# VAPA, Vesicle-associated membrane protein-associated protein A, Macaca mulatta

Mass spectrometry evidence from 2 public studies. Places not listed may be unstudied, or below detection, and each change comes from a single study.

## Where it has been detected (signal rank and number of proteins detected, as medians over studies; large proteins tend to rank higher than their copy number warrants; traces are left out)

* adrenal gland  no. 380 of 7100 (1 study)
* supramarginal gyrus  no. 440 of 6200 (1 study)
* hypothalamus  no. 450 of 6100 (1 study)
* superior temporal gyrus  no. 450 of 6000 (1 study)
* hippocampus  no. 480 of 5800 (1 study)
* stomach  no. 680 of 6600 (1 study)
* frontal pole  no. 710 of 6000 (1 study)
* cecum  no. 770 of 6500 (1 study)
* aortic arch  no. 680 of 4800 (1 study)
* thymus  no. 820 of 6800 (1 study)
* duodenum  no. 770 of 5900 (1 study)
* skin of back  no. 750 of 5300 (1 study)
* skeletal muscle  no. 480 of 2000 (1 study)
* thyroid gland  no. 760 of 5000 (1 study)
* ovary  no. 720 of 4400 (1 study)
* carotid artery  no. 730 of 4500 (1 study)
* ileocecum  no. 810 of 5300 (1 study)
* pancreas  no. 830 of 5300 (1 study)
* pituitary gland  no. 970 of 7200 (1 study)
* lung  no. 950 of 6200 (1 study)
* spleen  no. 1000 of 6400 (1 study)
* liver  no. 1000 of 4900 (1 study)
* uterus  no. 1000 of 4800 (1 study)
* entorhinal cortex  no. 540 of 1300 (1 study)
* primary visual cortex  no. 540 of 1200 (1 study)
* fallopian tube  no. 1300 of 6400 (1 study)
* dorsolateral prefrontal cortex  no. 540 of 1100 (1 study)
* kidney  no. 1300 of 5900 (1 study)
* femoral vein  no. 1000 of 3300 (1 study)
* heart  no. 1100 of 3300 (1 study)
* facial skin  no. 1100 of 3400 (1 study)
* femoral artery  no. 1100 of 3500 (1 study)